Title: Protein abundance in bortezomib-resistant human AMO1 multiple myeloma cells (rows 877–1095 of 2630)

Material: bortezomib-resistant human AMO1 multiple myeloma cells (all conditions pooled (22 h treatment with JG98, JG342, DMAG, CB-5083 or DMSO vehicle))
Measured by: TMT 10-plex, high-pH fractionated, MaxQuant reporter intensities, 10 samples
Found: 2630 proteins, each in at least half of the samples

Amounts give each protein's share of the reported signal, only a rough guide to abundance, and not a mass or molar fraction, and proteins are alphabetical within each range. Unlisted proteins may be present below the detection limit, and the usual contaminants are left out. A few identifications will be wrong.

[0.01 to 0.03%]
ACTA1/ACTC1/ACTG2/…
ACTR3
ADNP
AKR7A2
ALYREF
AP2M1
API5
ARL3
ATP5PB
ATP6V1G1
BANF1
BLVRA
BOP1
BPNT2
BRIX1
BZW1
CAD
CAST
CBFB
CDC73
CDK11A/CDK11B
CEBPZ
CENPV
CHCHD2/CHCHD2P9
CHMP1A
CHTOP
CKMT1A
CMPK1
CNDP2
CORO7
COTL1
CSE1L
CSNK2B
CTNNBL1
CYRIB
CZIB
DDX23
DIDO1
DNAJA1
DNAJC7
DNASE2
ECHS1
EFTUD2
EIF1
EMD
EML4
ENO2
ENY2
ESF1
EXOSC6
EXOSC8
FAM162A
FAM98B
FDX1
G6PD
GLG1
GLOD4
GNL2
GNL3L
GRIPAP1
GRPEL1
GSR
HCCS
HDDC3
HDGFL2
HEXB
HLA-C
HLA-DRB1
HMGN2
HPDL
HSP90AB2P
IDH1
IDH3B
IGF2R
ILF2
IPO5
ITPA
JPT2
KIF11
KIF2A
KIF5B
LASP1
LGMN
LIG3
LRRFIP1
LSG1
LSM6
MAK16
MARS1
MBD2
MEF2D
MESD
MFAP1
MRPL24
MRPL28
MRPL46
MRPS28
MRPS31
MRPS34
MRPS5
MTDH
MTNAP1
MYDGF
MYL12A/MYL12B
NDUFA2
NDUFB4
NDUFB7
NDUFB9
NDUFS6
NDUFV1
NENF
NKRF
NOB1
NOL7
NOP53
NPM3
NUCB1
NUCB2
NUP50
OPA1
OS9
PABPN1
PACSIN2
PAF1
PALM2AKAP2
PDHX
PIN1
PLIN3
PLPBP
PM20D2
PMPCB
PPID
PPIG
PRCC
PRKACA
PRKAR1A
PRPF19
PSMA3
PSMA4
PSMA5
PSMB10
PSMD13
PSMD2
PSMD6
PSMD9
PSME3
PSPH
PUF60
RAB7A
RAC2
RAVER1
RBBP6
RBM12
RBM24/RBM38
RDH14
RNF114
RPL22L1
RPL26L1
RRP15
RSL24D1
RTRAF
RUNX3/RUNX2
S100A4
SART3
SFXN1
SGTA
SH3BGRL
SLC25A3
SLC3A2
SMARCC2
SNRPA
SNRPE
SNX12
SNX5
SRI
SRM
SRP68
SRP72
SRSF9
STK10
SUCLG2
SUGP2
SUPT6H
TECR
TES
TFRC
THOC3
THOP1
TIA1
TMA16
TMA7
TMED10
TNPO1
TPX2
TRMT10C
TTLL12
TUBA4A
TXNDC12
TXNRD1
U2SURP
UBE2D3
UBE2T
UBE2V2
UBL4A
UMPS
UQCRC2
UQCRH
USP5
UTP15
UTP3
VARS1
VASP
VDAC3
WDR18
WDR43
WDR70
YWHAE
ZMAT2
ZNF622